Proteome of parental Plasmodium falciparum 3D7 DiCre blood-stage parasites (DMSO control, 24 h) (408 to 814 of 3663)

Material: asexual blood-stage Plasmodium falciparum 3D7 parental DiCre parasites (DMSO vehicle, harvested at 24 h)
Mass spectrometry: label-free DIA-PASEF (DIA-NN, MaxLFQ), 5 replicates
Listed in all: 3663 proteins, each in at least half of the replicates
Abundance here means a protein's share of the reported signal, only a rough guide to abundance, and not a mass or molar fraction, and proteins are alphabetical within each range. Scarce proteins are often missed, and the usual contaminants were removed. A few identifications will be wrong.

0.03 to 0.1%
CAM (Calmodulin); CBP1 (CX3CL1-binding protein 1); eIF2alpha (Eukaryotic translation initiation factor 2 subunit 1); MAL13P1.336 (Uncharacterized protein MAL13P1.336); NCR1 (Niemann-Pick type C1-related protein); PCNA2 (Proliferating cell nuclear antigen 2); PF14_0175 (Protein PF3D7_1417600); PF3D7_0102900 (aspartate--tRNA ligase); PF3D7_0103200 (Nucleoside transporter 4); PF3D7_0108300 (Uncharacterized protein); PF3D7_0110700 (Chromatin assembly factor 1 protein WD40 domain, putative); PF3D7_0111500 (UMP-CMP kinase, putative); PF3D7_0208800 (ER membrane protein complex subunit 10); PF3D7_0210900 (Uncharacterized protein); PF3D7_0212300 (Eukaryotic peptide chain release factor subunit 1); PF3D7_0213100 (Protein SIS1); PF3D7_0219400.1 (Ribosome associated membrane protein RAMP4, putative); PF3D7_0219600 (Replication factor C subunit 1); PF3D7_0303700 (Dihydrolipoamide acetyltransferase component of pyruvate dehydrogenase complex); PF3D7_0306300 (Glutaredoxin-1); PF3D7_0309500 (asparagine synthase (glutamine-hydrolyzing)).
PF3D7_0310400 (N-acetylgalactosaminide beta-1,3-galactosyltransferase); PF3D7_0312400 (Glycogen synthase kinase 3); PF3D7_0317000 (Proteasome subunit alpha type-3, putative); PF3D7_0318100 (Stomatin-like protein, putative); PF3D7_0318900 (DUF1682 domain-containing protein); PF3D7_0402100 (Plasmodium RESA N-terminal domain-containing protein); PF3D7_0405400 (Pre-mRNA-processing-splicing factor 8, putative); PF3D7_0405600 (TMEM33 domain-containing protein, putative); PF3D7_0407200 (peptidyl-tRNA hydrolase); PF3D7_0411200 (PP-loop family protein, putative); PF3D7_0413700 (Lysine decarboxylase-like protein, putative); PF3D7_0418200 (Eukaryotic translation initiation factor 3 subunit M); PF3D7_0422100 (Transmembrane emp24 domain-containing protein, putative); PF3D7_0422500 (Pre-mRNA-splicing helicase BRR2, putative); PF3D7_0423700 (Early transcribed membrane protein 4); PF3D7_0501000 (Uncharacterized protein); PF3D7_0501500 (Rhoptry-associated protein 3); PF3D7_0505800 (Small ubiquitin-related modifier); PF3D7_0512700 (orotate phosphoribosyltransferase); PF3D7_0513600 (Deoxyribodipyrimidine photo-lyase); PF3D7_0513800 (Ras-related protein Rab-1A).
PF3D7_0515700 (Glideosome-associated protein 40, putative); PF3D7_0523100 (Mitochondrial-processing peptidase subunit alpha, putative); PF3D7_0524400 (Ribosome-interacting GTPase 1, putative); PF3D7_0527000 (DNA replication licensing factor MCM3); PF3D7_0532400 (Lysine-rich membrane-associated PHISTb protein); PF3D7_0604500 (GYF domain-containing protein); PF3D7_0605900 (Elongation of fatty acids protein); PF3D7_0606700 (Coatomer alpha subunit, putative); PF3D7_0610800 (transketolase); PF3D7_0617000 (Mitochondrial import receptor subunit TOM40, putative); PF3D7_0618200 (Uncharacterized protein); PF3D7_0621900 (Signal recognition particle subunit SRP68); PF3D7_0622800 (leucine--tRNA ligase); PF3D7_0624600 (SNF2 helicase, putative); PF3D7_0626700 (ATPase); PF3D7_0627700 (Transportin); PF3D7_0703900 (Uncharacterized protein); PF3D7_0705400 (DNA helicase); PF3D7_0706000 (Importin-7, putative); PF3D7_0706500 (Uncharacterized protein); PF3D7_0707300 (Rhoptry-associated membrane antigen).
PF3D7_0707400 (AAA family ATPase, putative); PF3D7_0709700 (Prodrug activation and resistance esterase); PF3D7_0713700 (Transmembrane protein); PF3D7_0717700 (serine--tRNA ligase); PF3D7_0731300 (Plasmodium RESA N-terminal domain-containing protein); PF3D7_0802000 (Glutamate dehydrogenase, putative); PF3D7_0803700 (Tubulin gamma chain); PF3D7_0806800 (V-type proton ATPase subunit a, putative); PF3D7_0807600 (Uncharacterized protein); PF3D7_0807800 (26S proteasome regulatory subunit RPN10, putative); PF3D7_0807900 (tyrosine--tRNA ligase); PF3D7_0811200 (ER membrane protein complex subunit 1); PF3D7_0811400 (Non-canonical E2 ubiquitin-conjugating enzyme C-terminal domain-containing protein); PF3D7_0815200 (Importin subunit beta, putative); PF3D7_0816600 (Chaperone protein ClpB1); PF3D7_0821400 (Uncharacterized protein); PF3D7_0822300 (Small nuclear ribonucleoprotein G); PF3D7_0823900 (Dicarboxylate/tricarboxylate carrier); PF3D7_0830500 (Sporozoite and liver stage tryptophan-rich protein, putative); PF3D7_0904800 (Replication protein A1, small); PF3D7_0905900 (Coatomer subunit beta').
PF3D7_0907400 (ATP-dependent protease ATPase subunit ClpY); PF3D7_0909800 (Small nuclear ribonucleoprotein Sm D3); PF3D7_0912900 (26S proteasome regulatory subunit RPN8, putative); PF3D7_0920800 (Inosine-5'-monophosphate dehydrogenase); PF3D7_0921900 (Uncharacterized protein); PF3D7_0922100 (Ubiquitin-like protein, putative); PF3D7_0922600 (Glutamine synthetase, putative); PF3D7_0923000 (DNA-directed RNA polymerase II subunit RPB3, putative); PF3D7_0931100 (Nucleolar protein Nop52, putative); PF3D7_0931800 (Proteasome subunit beta type-6, putative); PF3D7_0933600 (Mitochondrial-processing peptidase subunit beta, putative); PF3D7_0934500 (V-type proton ATPase subunit E, putative); PF3D7_1002100 (EMP1-trafficking protein); PF3D7_1002900 (Uncharacterized protein); PF3D7_1008400 (26S proteasome regulatory subunit 4 homolog); PF3D7_1008800 (Nucleolar protein 5, putative); PF3D7_1010700 (Dolichyl-phosphate-mannose--protein mannosyltransferase, putative); PF3D7_1011400 (Proteasome subunit beta); PF3D7_1013300 (Uncharacterized protein); PF3D7_1015200.2 (cysteine--tRNA ligase); PF3D7_1021900 (PHAX domain-containing protein, putative).
PF3D7_1025300 (Aspartyl protease); PF3D7_1026000 (Uncharacterized protein); PF3D7_1103700 (Casein kinase II subunit beta); PF3D7_1104200 (Chromatin remodeling protein); PF3D7_1107300 (Polyadenylate-binding protein-interacting protein 1, putative); PF3D7_1110400 (RNA-binding protein, putative); PF3D7_1113400 (Ubiquitin domain-containing protein DSK2, putative); PF3D7_1116500 (Folate transporter 2); PF3D7_1118300 (Insulinase, putative); PF3D7_1119000 (Acyl-CoA-binding protein, putative); PF3D7_1119300 (Splicing factor U2AF small subunit, putative); PF3D7_1123400 (Translation elongation factor EF-1, subunit alpha, putative); PF3D7_1123500 (Golgi protein 2); PF3D7_1125500 (Small nuclear ribonucleoprotein Sm D1); PF3D7_1126000 (threonine--tRNA ligase); PF3D7_1126900 (Sm protein F); PF3D7_1127000 (Protein phosphatase, putative); PF3D7_1128100 (Prefoldin subunit 5, putative); PF3D7_1128200 (Multiprotein-bridging factor 1, putative); PF3D7_1138500 (protein-serine/threonine phosphatase); PF3D7_1203900 (Ubiquitin-conjugating enzyme E2).
PF3D7_1209200 (U6 snRNA-associated Sm-like protein LSm7, putative); PF3D7_1211700 (DNA helicase); PF3D7_1215300 (10 kDa chaperonin); PF3D7_1216200 (Glycerol-3-phosphate dehydrogenase [NAD(+)]); PF3D7_1216900 (DNA-binding chaperone, putative); PF3D7_1220900 (Heterochromatin protein 1); PF3D7_1223100 (cAMP-dependent protein kinase regulatory subunit); PF3D7_1224500 (Histone chaperone ASF1, putative); PF3D7_1225800 (E1 ubiquitin-activating enzyme); PF3D7_1226900 (Parasitophorous vacuolar protein 2); PF3D7_1230000 (TBC domain-containing protein, putative); PF3D7_1230700 (Protein transport protein SEC13); PF3D7_1234800 (Splicing factor 3B subunit 3, putative); PF3D7_1238100 (Calcyclin-binding protein); PF3D7_1238800 (Acyl-CoA synthetase); PF3D7_1239600 (hydroxyethylthiazole kinase); PF3D7_1243600 (Translation initiation factor SUI1, putative); PF3D7_1249100 (THUMP domain-containing protein); PF3D7_1251500 (ATP-dependent RNA helicase DRS1, putative); PF3D7_1306200 (Alpha/beta hydrolase); PF3D7_1306400 (26S protease regulatory subunit 10B, putative).
PF3D7_1308200 (carbamoyl-phosphate synthase (ammonia)); PF3D7_1310500 (ER membrane protein complex subunit 7, putative); PF3D7_1312700 (Uncharacterized protein); PF3D7_1312900 (Eukaryotic translation initation factor 4 gamma); PF3D7_1314500 (Transmembrane emp24 domain-containing protein, putative); PF3D7_1317400 (Zinc finger protein, putative); PF3D7_1323200 (V-type proton ATPase subunit G, putative); PF3D7_1323600 (Uncharacterized protein); PF3D7_1328100 (Proteasome subunit beta); PF3D7_1331700 (glutamine--tRNA ligase); PF3D7_1332900 (isoleucine--tRNA ligase); PF3D7_1333000 (20 kDa chaperonin); PF3D7_1333400 (AMMECR1 domain-containing protein); PF3D7_1334500 (MSP7-like protein); PF3D7_1335100 (Merozoite surface protein 7); PF3D7_1338100 (26S proteasome regulatory subunit RPN3, putative); PF3D7_1343700 (Kelch protein K13); PF3D7_1347700 (ethanolamine-phosphate cytidylyltransferase); PF3D7_1348400 (Uncharacterized protein); PF3D7_1349200 (glutamate--tRNA ligase); PF3D7_1350200 (Small nuclear ribonucleoprotein E).
PF3D7_1353200 (Membrane associated histidine-rich protein 2); PF3D7_1354400 (V-type proton ATPase 21 kDa proteolipid subunit, putative); PF3D7_1355100 (DNA replication licensing factor MCM6); PF3D7_1358700 (YOP1-like protein, putative); PF3D7_1362200 (RuvB-like helicase); PF3D7_1405600 (Ribonucleoside-diphosphate reductase small chain, putative); PF3D7_1406200 (Transcription elongation factor SPT6, putative); PF3D7_1409800 (CUGBP Elav-like family member 2, putative); PF3D7_1410000 (ER membrane protein complex subunit 2); PF3D7_1410700 (Uncharacterized protein); PF3D7_1414000 (26S proteasome regulatory subunit RPN13, putative); PF3D7_1414800 (Sm protein B); PF3D7_1417500 (H/ACA ribonucleoprotein complex subunit 4, putative); PF3D7_1419200 (Thioredoxin-like protein, putative); PF3D7_1420400 (glycine--tRNA ligase); PF3D7_1425900 (Protein HGH1 N-terminal domain-containing protein); PF3D7_1434600 (Methionine aminopeptidase 2); PF3D7_1438100 (Translocation protein SEC62); PF3D7_1443900 (Heat shock protein 90, putative); PF3D7_1445700 (Uncharacterized protein); PF3D7_1447900 (Multidrug resistance protein 2).
PF3D7_1450400 (Zinc finger protein, putative); PF3D7_1457000 (Signal peptide peptidase); PF3D7_1457300 (MA3 domain-containing protein, putative); PF3D7_1459800 (Bax inhibitor 1, putative); PF3D7_1464600 (Serine/threonine protein phosphatase UIS2, putative); PF3D7_1466300 (26S proteasome regulatory subunit RPN2, putative); PF3D7_1466400 (AP2 domain transcription factor AP2-EXP); PF3D7_1468100 (Kelch domain-containing protein, putative); PF3D7_1474800 (Proteasome subunit alpha type-1, putative); PFF0160c (Dihydroorotate dehydrogenase (quinone), mitochondrial); Q8I3A2; Q8IL48; SPC25 (Signal peptidase complex subunit 2).

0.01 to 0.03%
Adss (Adenylosuccinate synthetase); CDPK1 (Calcium-dependent protein kinase 1); GluPho (Bifunctional glucose-6-phosphate 1-dehydrogenase/6-phosphogluconolactonase); GST (Glutathione S-transferase); MAL7P1.110 (Inosine triphosphate pyrophosphatase); PF3D7_0103900 (Parasite-infected erythrocyte surface protein); PF3D7_0104500 (Uncharacterized protein); PF3D7_0106100 (V-type proton ATPase subunit C); PF3D7_0106800 (Ras-related protein Rab-5C); PF3D7_0107000.1 (Centrin-1); PF3D7_0109800 (phenylalanine--tRNA ligase); PF3D7_0112200 (Multidrug resistance-associated protein 1); PF3D7_0113000 (Glutamic acid-rich protein GARP); PF3D7_0202400 (Translation-enhancing factor); PF3D7_0204500 (Aspartate aminotransferase); PF3D7_0213700 (Protein FAM136A); PF3D7_0214100 (Protein transport protein SEC31); PF3D7_0215700 (DNA-directed RNA polymerase subunit beta); PF3D7_0217900 (HotDog ACOT-type domain-containing protein); PF3D7_0218000 (Replication factor C subunit 2, putative); PF3D7_0218500 (Small nuclear ribonucleoprotein Sm D2); PF3D7_0303000 (Vesicle-fusing ATPase); PF3D7_0305700 (Ubiquitin-conjugating enzyme E2, putative).
PF3D7_0306200 (Activator of Hsp90 ATPase); PF3D7_0306400 (Glycerol-3-phosphate dehydrogenase); PF3D7_0308500 (Activator of Hsp90 ATPase, putative); PF3D7_0308600 (Pre-mRNA-processing factor 19); PF3D7_0310500 (ATP-dependent RNA helicase DHX57, putative); PF3D7_0314000 (HSP20-like chaperone, putative); PF3D7_0316300.2 (inorganic diphosphatase); PF3D7_0316700 (Protein YOP1, putative); PF3D7_0317200 (non-specific serine/threonine protein kinase); PF3D7_0318200 (DNA-directed RNA polymerase subunit); PF3D7_0406400 (hydroxyacylglutathione hydrolase); PF3D7_0413900 (Ubiquitin carboxyl-terminal hydrolase); PF3D7_0415500 (Nuclear cap-binding protein subunit 2); PF3D7_0417200 (Bifunctional dihydrofolate reductase-thymidylate synthase); PF3D7_0422700 (RNA helicase); PF3D7_0423500 (Glideosome associated protein with multiple membrane spans 2); PF3D7_0505500 (DNA mismatch repair protein); PF3D7_0507700 (Nuclear protein localization protein 4, putative); PF3D7_0515000 (Pre-mRNA-splicing factor CWC2, putative); PF3D7_0520400 (Single-stranded DNA-binding protein, putative); PF3D7_0523400 (DnaJ protein, putative); PF3D7_0526900 (Transmembrane emp24 domain-containing protein, putative); PF3D7_0527200 (Ubiquitin carboxyl-terminal hydrolase).
PF3D7_0528100 (AP complex subunit beta); PF3D7_0530000 (Uncharacterized protein); PF3D7_0601900 (Uncharacterized protein); PF3D7_0606800 (VFT protein); PF3D7_0606900 (Glutaredoxin-like protein); PF3D7_0608310 (Sorting assembly machinery 50 kDa subunit, putative); PF3D7_0609000 (Nucleoporin NUP637, putative); PF3D7_0610900 (Transcription elongation factor SPT5, putative); PF3D7_0611400 (SWIB/MDM2 domain-containing protein); PF3D7_0612900 (Nucleolar GTP-binding protein 1); PF3D7_0614300 (Major facilitator superfamily-related transporter, putative); PF3D7_0616800 (Malate:quinone oxidoreductase); PF3D7_0619500 (Acyl-CoA synthetase); PF3D7_0628300.1 (Choline/ethanolaminephosphotransferase, putative); PF3D7_0629400 (Polyadenylate-binding protein 3, putative); PF3D7_0700800 (Pfmc-2TM Maurer's cleft two transmembrane protein); PF3D7_0701600 (Pfmc-2TM Maurer's cleft two transmembrane protein); PF3D7_0705700 (40S ribosomal protein S29, putative); PF3D7_0706400 (Ribosomal protein L37); PF3D7_0711500 (Regulator of chromosome condensation, putative); PF3D7_0720400 (Apoptosis-inducing factor, putative); PF3D7_0722200 (Rhoptry-associated leucine zipper-like protein 1); PF3D7_0723800 (NE-rich protein).
PF3D7_0801800 (Mannose-6-phosphate isomerase, putative); PF3D7_0810000 (Acyl-CoA binding protein, putative); PF3D7_0812500 (peptidylprolyl isomerase); PF3D7_0817500 (Histidine triad nucleotide-binding protein 1); PF3D7_0817700 (Rhoptry neck protein 5); PF3D7_0819500 (DUF155 domain-containing protein); PF3D7_0821800 (Protein transport protein Sec61 subunit beta); PF3D7_0823300 (histone acetyltransferase); PF3D7_0903100 (Protein RER1); PF3D7_0903400 (ATP-dependent RNA helicase DDX60, putative); PF3D7_0904000 (GTPase-activating protein, putative); PF3D7_0904900 (Copper-transporting ATPase); PF3D7_0907600 (Translation initiation factor SUI1, putative); PF3D7_0910100 (Exportin-7, putative); PF3D7_0925700 (Histone deacetylase); PF3D7_0926400 (Monocarboxylate transporter, putative); PF3D7_0931400 (PUB domain-containing protein, putative); PF3D7_0934800 (cAMP-dependent protein kinase catalytic subunit); PF3D7_0935000 (U2 small nuclear ribonucleoprotein B'', putative); PF3D7_1001200 (Acyl-CoA-binding domain-containing protein 6); PF3D7_1003800 (U5 small nuclear ribonucleoprotein component, putative); PF3D7_1006700 (Uncharacterized protein); PF3D7_1007700 (AP2 domain transcription factor AP2-I).
PF3D7_1011700 (UV excision repair protein RAD23); PF3D7_1012500 (Phosphoglucomutase, putative); PF3D7_1017900 (26S proteasome regulatory subunit p55, putative); PF3D7_1021600 (Deoxyribose-phosphate aldolase, putative); PF3D7_1023900 (Chromodomain-helicase-DNA-binding protein 1 homolog, putative); PF3D7_1024800 (Exported protein 3); PF3D7_1025000 (EF-hand calcium-binding domain-containing protein, putative); PF3D7_1027700.2 (Centrin-3); PF3D7_1030500 (26S proteasome regulatory subunit RPN9, putative); PF3D7_1033700 (Bromodomain protein 1); PF3D7_1037100 (pyruvate kinase); PF3D7_1104000 (Phenylalanine--tRNA ligase beta subunit); PF3D7_1107800 (AP2 domain transcription factor, putative); PF3D7_1113300 (UDP-galactose transporter, putative); PF3D7_1116000 (Rhoptry neck protein 4); PF3D7_1119600 (ATP-dependent zinc metalloprotease FTSH, putative); PF3D7_1125400 (Mitochondrial import inner membrane translocase subunit TIM44, putative); PF3D7_1126500 (WD repeat-containing protein, putative); PF3D7_1127100 (Deoxyuridine 5'-triphosphate nucleotidohydrolase); PF3D7_1129400 (rRNA (Cytosine-C(5))-methyltransferase, putative); PF3D7_1132300 (CST complex subunit STN1); PF3D7_1134800 (Coatomer subunit delta); PF3D7_1137400 (UVB-resistance protein UVR8 homologue).
PF3D7_1140200 (Histone chaperone domain-containing protein); PF3D7_1143200 (DnaJ protein, putative); PF3D7_1143400 (Eukaryotic translation initiation factor 4C); PF3D7_1145100 (Coatomer subunit gamma); PF3D7_1149200 (Ring-infected erythrocyte surface antigen); PF3D7_1212900 (Bromodomain protein 2, putative); PF3D7_1213700 (DNA-directed RNA polymerases I, II, and III subunit RPABC3); PF3D7_1218500 (Dynamin-like protein, putative); PF3D7_1218600 (arginine--tRNA ligase); PF3D7_1224000 (GTP cyclohydrolase 1); PF3D7_1227100 (RNA helicase); PF3D7_1230400 (ATP-dependent protease subunit ClpQ); PF3D7_1231500 (Mitosis protein dim1, putative); PF3D7_1235700 (ATP synthase subunit beta); PF3D7_1237200 (Uncharacterized protein); PF3D7_1237900 (Uncharacterized protein); PF3D7_1241700 (Replication factor C subunit 4, putative); PF3D7_1244100 (N-alpha-acetyltransferase 15, NatA auxiliary subunit, putative); PF3D7_1248700 (Uncharacterized protein); PF3D7_1302000 (EMP1-trafficking protein); PF3D7_1309500 (H/ACA ribonucleoprotein complex subunit); PF3D7_1312600 (2-oxoisovalerate dehydrogenase subunit alpha); PF3D7_1320000 (Golgi protein 1).
PF3D7_1320800 (dihydrolipoyllysine-residue succinyltransferase); PF3D7_1320900 (RNA-binding protein, putative); PF3D7_1321700 (Splicing factor 1); PF3D7_1323700 (Glideosome associated protein with multiple membrane spans 1); PF3D7_1324700 (SNARE protein, putative); PF3D7_1327800 (ribose-phosphate diphosphokinase); PF3D7_1328300 (Uncharacterized protein); PF3D7_1330400.1 (ER lumen protein retaining receptor 1, putative); PF3D7_1330600 (Elongation factor Tu); PF3D7_1331600 (very-long-chain (3R)-3-hydroxyacyl-CoA dehydratase); PF3D7_1334200 (Chaperone binding protein, putative); PF3D7_1334800 (MSP7-like protein); PF3D7_1336800 (Nuclear migration protein nudC); PF3D7_1340600 (RNA lariat debranching enzyme, putative); PF3D7_1340900 (Phosphate transporter); PF3D7_1342400 (Casein kinase II subunit beta); PF3D7_1354600 (60S ribosomal protein L7-2, putative); PF3D7_1356300 (Ubiquitin-conjugating enzyme E2, putative); PF3D7_1360200 (ER membrane protein complex subunit 3); PF3D7_1361800 (Glideosome-associated connector); PF3D7_1364800 (DNA-directed RNA polymerases I, II, and III subunit RPABC1, putative); PF3D7_1366600 (Signal recognition particle receptor subunit alpha, putative); PF3D7_1366800 (Phosphatidylserine synthase, putative).
PF3D7_1367000 (Suppressor of kinetochore protein 1, putative); PF3D7_1367600 (Ribosome biogenesis protein MRT4, putative); PF3D7_1367700 (Alanine--tRNA ligase); PF3D7_1368100 (26S proteasome regulatory subunit RPN11, putative); PF3D7_1368200 (ABC transporter E family member 1, putative); PF3D7_1369500 (Uncharacterized protein); PF3D7_1369700 (U2 small nuclear ribonucleoprotein A', putative); PF3D7_1401200 (Lipoprotein); PF3D7_1401800 (Choline kinase); PF3D7_1402300 (26S proteasome regulatory subunit RPN6); PF3D7_1406800 (Glideosome associated protein with multiple membrane spans 3); PF3D7_1408500 (Uncharacterized protein); PF3D7_1414400 (Serine/threonine-protein phosphatase); PF3D7_1418000 (Ubiquitin fusion degradation protein 1, putative); PF3D7_1421900 (Copper transport protein); PF3D7_1423000 (Nucleolar GTP-binding protein 2); PF3D7_1426200 (type I protein arginine methyltransferase); PF3D7_1427500 (DNA mismatch repair protein MSH2, putative); PF3D7_1429800 (Coatomer subunit beta, putative); PF3D7_1433500 (DNA topoisomerase 2); PF3D7_1437200 (Ribonucleoside-diphosphate reductase); PF3D7_1438000 (Eukaryotic translation initiation factor 2A); PF3D7_1439000 (Copper transport protein).
PF3D7_1445100 (histidine--tRNA ligase); PF3D7_1446600 (Centrin-2); PF3D7_1447700 (Phospholipid/glycerol acyltransferase domain-containing protein); PF3D7_1450100 (Signal recognition particle 54 kDa protein); PF3D7_1455500 (AP-1 complex subunit gamma, putative); PF3D7_1459000 (RNA helicase); PF3D7_1461900 (valine--tRNA ligase); PF3D7_1466700 (60S ribosome subunit biogenesis protein NIP7 homolog); PF3D7_1468900 (Zinc finger protein, putative); PFD0685c (Structural maintenance of chromosomes protein 3 homolog); PFD6 (Probable prefoldin subunit 6); PFE0570w (MATH and LRR domain-containing protein PFE0570w); Q8I298; Q8I415; Q8IJK2; RPL37A (Large ribosomal subunit protein eL43); SEC11 (Signal peptidase complex catalytic subunit SEC11); SERA6 (Serine-repeat antigen protein 6); TRXR (Thioredoxin reductase); UCH54 (Ubiquitin carboxyl-terminal hydrolase UCH54); UCHL3 (Ubiquitin carboxyl-terminal hydrolase UCHL3).